# Carbonic anhydrase 3, isoform A (CAH3), Drosophila melanogaster [Q9W3C8]

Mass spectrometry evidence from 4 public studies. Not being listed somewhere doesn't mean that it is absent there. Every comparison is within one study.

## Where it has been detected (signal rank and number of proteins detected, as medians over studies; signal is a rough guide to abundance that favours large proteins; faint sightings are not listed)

* larva	#2000 of 5100 (2 studies, 1800 to 2100)
* S2R+ cells	#2200 of 4200 (1 study)
* prepupa	#3200 of 6900 (1 study)

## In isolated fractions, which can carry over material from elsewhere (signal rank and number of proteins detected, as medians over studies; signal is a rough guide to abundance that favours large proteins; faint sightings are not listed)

* L2-4 cells, soluble nuclear extract	#640 of 3800 (1 study)
* L2-4 cells, chromatin	#800 of 3400 (1 study)
* L2-4 cells, membranes	#1000 of 3900 (1 study)